# VAV1 – Proto-oncogene vav in Sus scrofa

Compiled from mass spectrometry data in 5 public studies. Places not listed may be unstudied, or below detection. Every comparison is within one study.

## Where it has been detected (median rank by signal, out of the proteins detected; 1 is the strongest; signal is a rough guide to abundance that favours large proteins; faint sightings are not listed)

- peripheral blood mononuclear cells [#740 of 2800 (1 study)]
- lung [#1600 of 4600 (1 study)]
- lung [#2100 of 6100 (1 study)]
- proximal colon [#1900 of 3500 (1 study)]
- lung lower lobe [#2000 of 3200 (1 study)]
- jejunum [#2400 of 3500 (1 study)]